PIP2 32:1

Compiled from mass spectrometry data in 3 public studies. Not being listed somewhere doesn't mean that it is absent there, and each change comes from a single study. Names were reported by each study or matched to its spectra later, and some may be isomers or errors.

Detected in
• A549-ACE2 cells (Homo sapiens)	1 study
• brain (Mus musculus)	1 study
• colon (Mus musculus)	1 study
• heart (Mus musculus)	1 study
• kidney (Mus musculus)	1 study
• liver (Mus musculus)	1 study
• lung (Mus musculus)	1 study
• pancreas (Mus musculus)	1 study
• skeletal muscle (Mus musculus)	1 study
• small intestine (Mus musculus)	1 study
• spleen (Mus musculus)	1 study
• stomach (Mus musculus)	1 study
• testis (Mus musculus)	1 study
• white adipose tissue (Mus musculus)	1 study
• embryonic fibroblasts (Mus musculus)	1 study
• cerebral cortex (Mus musculus)	1 study
• embryonic brain hemisphere (Mus musculus)	1 study

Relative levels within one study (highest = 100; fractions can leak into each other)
• Mus musculus: brain 100, spleen 53, lung 40, colon 39, down to pancreas 8

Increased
• embryonic brain cortex of C57BL/6N mice; Mboat7 knockout vs heterozygous, at E11.5: 4.4× (n=3)
• embryonic brain cortex of C57BL/6N mice; Mboat7 knockout vs heterozygous, at E12.5: 7.4× (n=3)
• embryonic brain cortex of C57BL/6N mice; neural-specific (Sox1-Cre) Mboat7 knockout vs Sox1-Cre heterozygous, at E12.5: 5.8× (n=4)
• embryonic brain cortex of C57BL/6N mice; Mboat7 knockout vs heterozygous, at E13.5: 12× (n=6); this study has 3 more such comparisons
• immortalized mouse embryonic fibroblasts; LPIAT1 knockout vs wild type: 3.5× (n=8)

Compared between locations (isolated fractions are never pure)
• Mus musculus; liver vs brain: 3× lower (n=3)
• Mus musculus; white adipose tissue vs liver: 4.1× lower (n=3)